E3 ubiquitin-protein ligase (At1g33490) in Arabidopsis thaliana

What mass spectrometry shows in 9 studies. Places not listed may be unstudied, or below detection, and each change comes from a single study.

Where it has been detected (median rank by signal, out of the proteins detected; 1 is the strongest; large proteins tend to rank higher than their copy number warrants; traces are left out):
seed; rank 540 of 4400 (2 studies, 520 to 570)
dry seed; rank 1800 of 2800 (1 study)
whole plant; rank 3000 of 4900 (3 studies, 2600 to 3000)
seedling; rank 3800 of 5800 (2 studies, 2900 to 4700)

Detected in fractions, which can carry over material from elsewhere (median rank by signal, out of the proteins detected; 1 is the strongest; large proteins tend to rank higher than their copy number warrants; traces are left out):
seed, polysomes; rank 400 of 5300 (1 study)
seed, monosomes; rank 490 of 6300 (1 study)

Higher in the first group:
seeds of Arabidopsis thaliana accession Cvi-0 vs seeds of Arabidopsis thaliana accession Col-0; Cvi-0 vs Col-0, imbibed seeds, monosomal fraction: 2.5× (n=3)